Title: Trypanosoma cruzi Tc00.1047053509749.33 (60S ribosomal protein L29)

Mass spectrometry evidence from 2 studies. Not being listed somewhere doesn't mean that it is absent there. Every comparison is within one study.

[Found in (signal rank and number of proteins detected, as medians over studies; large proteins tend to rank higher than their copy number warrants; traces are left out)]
• amastigotes | rank 980 of 4700 (1 study)
• trypomastigotes | rank 2100 of 3400 (1 study)
• cultured cells (Trypanosoma cruzi with Rattus norvegicus) | rank 2200 of 3100 (1 study)
• cultured cells | rank 2200 of 3200 (1 study)
• epimastigotes | rank 4000 of 7500 (1 study)

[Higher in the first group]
• Trypanosoma cruzi Sylvio X10 cell culture-derived trypomastigotes from infected H9-C2 cardiomyocyte cultures vs Trypanosoma cruzi Sylvio X10 epimastigotes from axenic culture; cell-derived trypomastigotes vs epimastigotes: 3.9-fold (n=4)